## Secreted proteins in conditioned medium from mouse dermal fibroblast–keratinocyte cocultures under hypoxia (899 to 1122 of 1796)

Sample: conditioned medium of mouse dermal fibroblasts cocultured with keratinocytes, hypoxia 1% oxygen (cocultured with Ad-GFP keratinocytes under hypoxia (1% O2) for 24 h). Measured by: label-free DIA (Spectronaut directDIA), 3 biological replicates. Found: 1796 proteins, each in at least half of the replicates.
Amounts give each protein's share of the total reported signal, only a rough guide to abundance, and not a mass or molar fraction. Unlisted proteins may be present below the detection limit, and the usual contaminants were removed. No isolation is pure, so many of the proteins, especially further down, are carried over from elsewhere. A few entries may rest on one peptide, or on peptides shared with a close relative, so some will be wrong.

Psmd4 (26S proteasome non-ATPase regulatory subunit 4) [O35226]: 110 ppm; Ptprf (Receptor-type tyrosine-protein phosphatase F) [A2A8L5]: 110 ppm; Trim28 (Transcription intermediary factor 1-beta) [Q62318]: 110 ppm; Plp2 (Proteolipid protein 2) [Q9R1Q7]: 110 ppm; Hnrnpc (Heterogeneous nuclear ribonucleoproteins C1/C2) [Q9Z204]: 110 ppm; Rab10 (Ras-related protein Rab-10) [P61027]: 110 ppm; Strap (Serine-threonine kinase receptor-associated protein) [Q9Z1Z2]: 110 ppm; Psmd11 (26S proteasome non-ATPase regulatory subunit 11) [Q8BG32]: 110 ppm; Mfap5 (Microfibrillar-associated protein 5) [Q9QZJ6]: 110 ppm; Khsrp (Far upstream element-binding protein 2) [Q3U0V1]: 110 ppm; Snx1 (Sorting nexin-1) [Q9WV80]: 110 ppm; Dsg3 (Desmoglein-3) [O35902]: 110 ppm; Scpep1 (Retinoid-inducible serine carboxypeptidase) [Q920A5]: 110 ppm; Ddt (D-dopachrome decarboxylase) [O35215]: 110 ppm; Alad (Delta-aminolevulinic acid dehydratase) [P10518]: 110 ppm; Rpl38 (Large ribosomal subunit protein eL38) [Q9JJI8]: 110 ppm; Itgav (Integrin alpha-V) [P43406]: 110 ppm; Minpp1 (Multiple inositol polyphosphate phosphatase 1) [Q9Z2L6]: 110 ppm; Rpl26 (Large ribosomal subunit protein uL24) [P61255]: 110 ppm.
Serpina3g (Serine protease inhibitor A3G) [Q5I2A0]: 110 ppm; Mmp19 (Matrix metalloproteinase-19) [Q9JHI0]: 110 ppm; Myo1c (Unconventional myosin-Ic) [Q9WTI7]: 110 ppm; Fermt2 (Fermitin family homolog 2) [Q8CIB5]: 110 ppm; Srsf7 (Serine/arginine-rich splicing factor 7) [Q8BL97]: 110 ppm; Nedd8 (Ubiquitin-like protein NEDD8) [P29595]: 110 ppm; Tmod3 (Tropomodulin-3) [Q9JHJ0]: 100 ppm; Metrnl (Meteorin-like protein) [Q8VE43]: 100 ppm; Pdcd5 (Programmed cell death protein 5) [P56812]: 100 ppm; Ruvbl2 (RuvB-like 2) [Q9WTM5]: 100 ppm; Gmfb (Glia maturation factor beta) [Q9CQI3]: 100 ppm; Snrpg (Small nuclear ribonucleoprotein G) [P62309]: 100 ppm; Glod4 (Glyoxalase domain-containing protein 4) [Q9CPV4]: 100 ppm; Tpp2 (Tripeptidyl-peptidase 2) [Q64514]: 100 ppm; Gss (Glutathione synthetase) [P51855]: 100 ppm; Acp5 (Tartrate-resistant acid phosphatase type 5) [Q05117]: 100 ppm; Fhl3 (Four and a half LIM domains protein 3) [Q9R059]: 100 ppm; Ctbs (Di-N-acetylchitobiase) [Q8R242]: 100 ppm; Sf3b3 (Splicing factor 3B subunit 3) [Q921M3]: 100 ppm.
Aga (N(4)-(beta-N-acetylglucosaminyl)-L-asparaginase) [Q64191]: 100 ppm; Uggt1 (UDP-glucose:glycoprotein glucosyltransferase 1) [Q6P5E4]: 100 ppm; Rnh1 (Ribonuclease inhibitor) [Q91VI7]: 100 ppm; Rab14 (Ras-related protein Rab-14) [Q91V41]: 100 ppm; Ctps1 (CTP synthase 1) [P70698]: 100 ppm; Psmd3 (26S proteasome non-ATPase regulatory subunit 3) [P14685]: 100 ppm; Psmd12 (26S proteasome non-ATPase regulatory subunit 12) [Q9D8W5]: 100 ppm; Qdpr (Dihydropteridine reductase) [Q8BVI4]: 100 ppm; Aco2 (Aconitate hydratase, mitochondrial) [Q99KI0]: 100 ppm; Psmc2 (26S proteasome regulatory subunit 7) [P46471]: 99 ppm; Ap2a2 (AP-2 complex subunit alpha-2) [P17427]: 99 ppm; B4gat1 (Beta-1,4-glucuronyltransferase 1) [Q8BWP8]: 99 ppm; Nedd4 (E3 ubiquitin-protein ligase NEDD4) [P46935]: 99 ppm; Sub1 (Activated RNA polymerase II transcriptional coactivator p15) [P11031]: 98 ppm; Slc25a4 (ADP/ATP translocase 1) [P48962]: 98 ppm; Glg1 (Golgi apparatus protein 1) [Q61543]: 98 ppm; Dnajc3 (DnaJ homolog subfamily C member 3) [Q91YW3]: 98 ppm; Aprt (Adenine phosphoribosyltransferase) [P08030]: 98 ppm; Nherf1 (Na(+)/H(+) exchange regulatory cofactor NHE-RF1) [P70441]: 97 ppm.
Cnpy2 (Protein canopy homolog 2) [Q9QXT0]: 97 ppm; Gpx1 (Glutathione peroxidase 1) [P11352]: 97 ppm; Cab39 (Calcium-binding protein 39) [Q06138]: 97 ppm; Rab5c (Ras-related protein Rab-5C) [P35278]: 97 ppm; Vps26b (Vacuolar protein sorting-associated protein 26B) [Q8C0E2]: 97 ppm; Cd109 (CD109 antigen) [Q8R422]: 97 ppm; Hgs (Hepatocyte growth factor-regulated tyrosine kinase substrate) [Q99LI8]: 97 ppm; Ctla2a (Protein CTLA-2-alpha) [P12399]: 96 ppm; Eif3h (Eukaryotic translation initiation factor 3 subunit H) [Q91WK2]: 96 ppm; Sec13 (Protein SEC13 homolog) [Q9D1M0]: 96 ppm; Hnrnpl (Heterogeneous nuclear ribonucleoprotein L) [Q8R081]: 96 ppm; Pglyrp1 (Peptidoglycan recognition protein 1) [O88593]: 96 ppm; Epb41l2 (Band 4.1-like protein 2) [O70318]: 96 ppm; Mtap (S-methyl-5'-thioadenosine phosphorylase) [Q9CQ65]: 95 ppm; Sec61b (Protein transport protein Sec61 subunit beta) [Q9CQS8]: 95 ppm; Dhx9 (ATP-dependent RNA helicase A) [O70133]: 95 ppm; Psmd6 (26S proteasome non-ATPase regulatory subunit 6) [Q99JI4]: 95 ppm; Ddx39b (Spliceosome RNA helicase Ddx39b) [Q9Z1N5]: 95 ppm; Rpn1 (Dolichyl-diphosphooligosaccharide--protein glycosyltransferase subunit 1) [Q91YQ5]: 95 ppm.
Psmc5 (26S proteasome regulatory subunit 8) [P62196]: 95 ppm; Adsl (Adenylosuccinate lyase) [P54822]: 94 ppm; Cyfip1 (Cytoplasmic FMR1-interacting protein 1) [Q7TMB8]: 94 ppm; Vdac1 (Non-selective voltage-gated ion channel VDAC1) [Q60932]: 94 ppm; Cltb (Clathrin light chain B) [Q6IRU5]: 94 ppm; Pin4 (Peptidyl-prolyl cis-trans isomerase NIMA-interacting 4) [Q9CWW6]: 94 ppm; Marcksl1 (MARCKS-related protein) [P28667]: 94 ppm; Lrrc59 (Leucine-rich repeat-containing protein 59) [Q922Q8]: 94 ppm; Ctnna1 (Catenin alpha-1) [P26231]: 94 ppm; Eif3f (Eukaryotic translation initiation factor 3 subunit F) [Q9DCH4]: 94 ppm; Arhgap1 (Rho GTPase-activating protein 1) [Q5FWK3]: 94 ppm; Ccn5 (CCN family member 5) [Q9Z0G4]: 93 ppm; Dcbld2 (Discoidin, CUB and LCCL domain-containing protein 2) [Q91ZV3]: 93 ppm; Plbd2 (Putative phospholipase B-like 2) [Q3TCN2]: 93 ppm; Shmt2 (Serine hydroxymethyltransferase, mitochondrial) [Q9CZN7]: 93 ppm; Dync1i2 (Cytoplasmic dynein 1 intermediate chain 2) [O88487]: 92 ppm; Afm (Afamin) [O89020]: 92 ppm; Ist1 (IST1 homolog) [Q9CX00]: 92 ppm; Snrpa (U1 small nuclear ribonucleoprotein A) [Q62189]: 91 ppm.
Map6 (Microtubule-associated protein 6) [Q7TSJ2]: 91 ppm; Efna1 (Ephrin-A1) [P52793]: 91 ppm; Flt1 (Vascular endothelial growth factor receptor 1) [P35969]: 91 ppm; Pmel (Melanocyte protein PMEL) [Q60696]: 91 ppm; Dars1 (Aspartate--tRNA ligase, cytoplasmic) [Q922B2]: 90 ppm; Cat (Catalase) [P24270]: 90 ppm; Lims1 (LIM and senescent cell antigen-like-containing domain protein 1) [Q99JW4]: 90 ppm; Vps29 (Vacuolar protein sorting-associated protein 29) [Q9QZ88]: 90 ppm; Ptprk (Receptor-type tyrosine-protein phosphatase kappa) [P35822]: 89 ppm; Nasp (Nuclear autoantigenic sperm protein) [Q99MD9]: 89 ppm; Ndrg1 (Protein NDRG1) [Q62433]: 89 ppm; Crlf1 (Cytokine receptor-like factor 1) [Q9JM58]: 89 ppm; Pdap1 (28 kDa heat- and acid-stable phosphoprotein) [Q3UHX2]: 89 ppm; Psme2 (Proteasome activator complex subunit 2) [P97372]: 89 ppm; Fhl1 (Four and a half LIM domains protein 1) [P97447]: 89 ppm; Rps25 (Small ribosomal subunit protein eS25) [P62852]: 89 ppm; Fabp4 (Fatty acid-binding protein, adipocyte) [P04117]: 89 ppm; Sumo1 (Small ubiquitin-related modifier 1) [P63166]: 89 ppm; Gna11/Gnaq/Gna14 (Guanine nucleotide-binding protein subunit alpha-11) [P21278]: 88 ppm.
Eif4h (Eukaryotic translation initiation factor 4H) [Q9WUK2]: 88 ppm; Rpl23a (Large ribosomal subunit protein uL23) [P62751]: 88 ppm; Sema7a (Semaphorin-7A) [Q9QUR8]: 88 ppm; Lama5 (Laminin subunit alpha-5) [Q61001]: 88 ppm; Srsf4 (Serine/arginine-rich splicing factor 4) [Q8VE97]: 88 ppm; Ehd2 (EH domain-containing protein 2) [Q8BH64]: 88 ppm; Adh7 (All-trans-retinol dehydrogenase [NAD(+)] ADH7) [Q64437]: 88 ppm; Grb2 (Growth factor receptor-bound protein 2) [Q60631]: 88 ppm; Plxnb2 (Plexin-B2) [B2RXS4]: 87 ppm; Akr1b8 (Aldose reductase-related protein 2) [P45377]: 87 ppm; Ddr1 (Epithelial discoidin domain-containing receptor 1) [Q03146]: 87 ppm; Gclm (Glutamate--cysteine ligase regulatory subunit) [O09172]: 87 ppm; Man2a1 (Alpha-mannosidase 2) [P27046]: 87 ppm; Hdgfl2 (Hepatoma-derived growth factor-related protein 2) [Q3UMU9]: 87 ppm; Pura (Transcriptional activator protein Pur-alpha) [P42669]: 86 ppm; Cdc37 (Hsp90 co-chaperone Cdc37) [Q61081]: 86 ppm; Icam1 (Intercellular adhesion molecule 1) [P13597]: 86 ppm; Dnm2 (Dynamin-2) [P39054]: 86 ppm; Vps26a (Vacuolar protein sorting-associated protein 26A) [P40336]: 86 ppm.
Dnajc10 (DnaJ homolog subfamily C member 10) [Q9DC23]: 86 ppm; Cox6c (Cytochrome c oxidase subunit 6C) [Q9CPQ1]: 85 ppm; Nucb2 (Nucleobindin-2) [P81117]: 85 ppm; Hdlbp (Vigilin) [Q8VDJ3]: 85 ppm; Psmc3 (26S proteasome regulatory subunit 6A) [O88685]: 85 ppm; Sf3b6 (Splicing factor 3B subunit 6) [P59708]: 85 ppm; Rab6a (Ras-related protein Rab-6A) [P35279]: 85 ppm; Slc16a3 (Monocarboxylate transporter 4) [P57787]: 85 ppm; Islr (Immunoglobulin superfamily containing leucine-rich repeat protein) [Q6GU68]: 85 ppm; Rpl10 (Large ribosomal subunit protein uL16) [Q6ZWV3]: 84 ppm; Dbnl (Drebrin-like protein) [Q62418]: 84 ppm; Iars1 (Isoleucine--tRNA ligase, cytoplasmic) [Q8BU30]: 84 ppm; Pcnp (PEST proteolytic signal-containing nuclear protein) [Q6P8I4]: 84 ppm; Septin8 (Septin-8) [Q8CHH9]: 83 ppm; Ltbp3 (Latent-transforming growth factor beta-binding protein 3) [Q61810]: 83 ppm; Edn1 (Endothelin-1) [P22387]: 83 ppm; Nucks1 (Nuclear ubiquitous casein and cyclin-dependent kinase substrate 1) [Q80XU3]: 83 ppm; Itpa (Inosine triphosphate pyrophosphatase) [Q9D892]: 83 ppm; Ubqln1 (Ubiquilin-1) [Q8R317]: 83 ppm.
Coro1b (Coronin-1B) [Q9WUM3]: 83 ppm; Rangap1 (Ran GTPase-activating protein 1) [P46061]: 82 ppm; Ppp1r7 (Protein phosphatase 1 regulatory subunit 7) [Q3UM45]: 82 ppm; Ldhb (L-lactate dehydrogenase B chain) [P16125]: 82 ppm; Ubqln2 (Ubiquilin-2) [Q9QZM0]: 82 ppm; Eif3d (Eukaryotic translation initiation factor 3 subunit D) [O70194]: 82 ppm; Apeh (Acylamino-acid-releasing enzyme) [Q8R146]: 81 ppm; Cyb5r3 (NADH-cytochrome b5 reductase 3) [Q9DCN2]: 81 ppm; Pepd (Xaa-Pro dipeptidase) [Q11136]: 81 ppm; Prrc1 (Protein PRRC1) [Q3UPH1]: 81 ppm; Ube2v2 (Ubiquitin-conjugating enzyme E2 variant 2) [Q9D2M8]: 81 ppm; Nit2 (Omega-amidase NIT2) [Q9JHW2]: 81 ppm; Tax1bp3 (Tax1-binding protein 3) [Q9DBG9]: 81 ppm; Impdh2 (Inosine-5'-monophosphate dehydrogenase 2) [P24547]: 81 ppm; Gba1 (Lysosomal acid glucosylceramidase) [P17439]: 81 ppm; Adk (Adenosine kinase) [P55264]: 81 ppm; Cse1l (Exportin-2) [Q9ERK4]: 80 ppm; Ykt6 (Synaptobrevin homolog YKT6) [Q9CQW1]: 80 ppm; Ufd1 (Ubiquitin recognition factor in ER-associated degradation protein 1) [P70362]: 80 ppm.
Vbp1 (Prefoldin subunit 3) [P61759]: 80 ppm; Pfn2 (Profilin-2) [Q9JJV2]: 80 ppm; Sulf1 (Extracellular sulfatase Sulf-1) [Q8K007]: 80 ppm; Clta (Clathrin light chain A) [O08585]: 80 ppm; Pck2 (Phosphoenolpyruvate carboxykinase [GTP], mitochondrial) [Q8BH04]: 80 ppm; Psmd5 (26S proteasome non-ATPase regulatory subunit 5) [Q8BJY1]: 80 ppm; Cavin2 (Caveolae-associated protein 2) [Q63918]: 80 ppm; Nras/Kras/Hras (GTPase NRas) [P08556]: 79 ppm; Pdgfrb (Platelet-derived growth factor receptor beta) [P05622]: 79 ppm; Ifi30 (Gamma-interferon-inducible lysosomal thiol reductase) [Q9ESY9]: 79 ppm; Copz1 (Coatomer subunit zeta-1) [P61924]: 79 ppm; Tspan4 (Tetraspanin-4) [Q9DCK3]: 79 ppm; Ddost (Dolichyl-diphosphooligosaccharide--protein glycosyltransferase 48 kDa subunit) [O54734]: 79 ppm; Klk11 (Kallikrein-11) [Q9QYN3]: 78 ppm; Surf4 (Surfeit locus protein 4) [Q64310]: 78 ppm; Oxct1 (Succinyl-CoA:3-ketoacid coenzyme A transferase 1, mitochondrial) [Q9D0K2]: 78 ppm; Rplp1 (Large ribosomal subunit protein P1) [P47955]: 78 ppm; Uap1l1 (UDP-N-acetylhexosamine pyrophosphorylase-like protein 1) [Q3TW96]: 78 ppm; Hdac1 (Histone deacetylase 1) [O09106]: 78 ppm.
Api5 (Apoptosis inhibitor 5) [O35841]: 78 ppm; Selenop (Selenoprotein P) [P70274]: 77 ppm; Rala/Ralb (Ras-related protein Ral-A) [P63321]: 77 ppm; Ppt1 (Palmitoyl-protein thioesterase 1) [O88531]: 77 ppm; Znf207 (BUB3-interacting and GLEBS motif-containing protein ZNF207) [Q9JMD0]: 77 ppm; Specc1/Yju2 (Cytospin-B) [Q5SXY1]: 76 ppm; Thop1 (Thimet oligopeptidase) [Q8C1A5]: 76 ppm; Ltbp4 (Latent-transforming growth factor beta-binding protein 4) [Q8K4G1]: 76 ppm; Snu13 (NHP2-like protein 1) [Q9D0T1]: 76 ppm; Gps1 (COP9 signalosome complex subunit 1) [Q99LD4]: 76 ppm; Ddx17 (Probable ATP-dependent RNA helicase DDX17) [Q501J6]: 75 ppm; Cant1 (Soluble calcium-activated nucleotidase 1) [Q8VCF1]: 75 ppm; Gspt1 (Eukaryotic peptide chain release factor GTP-binding subunit ERF3A) [Q8R050]: 75 ppm; Ptgds (Prostaglandin-H2 D-isomerase) [O09114]: 75 ppm; Gnb1 (Guanine nucleotide-binding protein G(I)/G(S)/G(T) subunit beta-1) [P62874]: 75 ppm; Galns (N-acetylgalactosamine-6-sulfatase) [Q571E4]: 75 ppm; Ppp1cb (Serine/threonine-protein phosphatase PP1-beta catalytic subunit) [P62141]: 74 ppm; Crtap (Cartilage-associated protein) [Q9CYD3]: 74 ppm; Efhd2 (EF-hand domain-containing protein D2) [Q9D8Y0]: 74 ppm.
Loxl4 (Lysyl oxidase homolog 4) [Q924C6]: 74 ppm; Psmc6 (26S proteasome regulatory subunit 10B) [P62334]: 74 ppm; Serpina3f (Serine protease inhibitor A3F) [Q80X76]: 74 ppm; Atp5if1 (ATPase inhibitor, mitochondrial) [O35143]: 74 ppm; Ccn3 (CCN family member 3) [Q64299]: 74 ppm; Igf2 (Insulin-like growth factor 2) [P09535]: 74 ppm; Slc7a5 (Large neutral amino acids transporter small subunit 1) [Q9Z127]: 74 ppm; Timp3 (Metalloproteinase inhibitor 3) [P39876]: 73 ppm; Serpinb11 (Serpin B11) [Q9CQV3]: 73 ppm; Elob (Elongin-B) [P62869]: 73 ppm; Arhgdib (Rho GDP-dissociation inhibitor 2) [Q61599]: 73 ppm; Abracl (Costars family protein ABRACL) [Q4KML4]: 73 ppm; Flrt3 (Leucine-rich repeat transmembrane protein FLRT3) [Q8BGT1]: 72 ppm; Aldh7a1 (Alpha-aminoadipic semialdehyde dehydrogenase) [Q9DBF1]: 72 ppm; Prl7c1 (Prolactin-7C1) [Q9CRB5]: 72 ppm.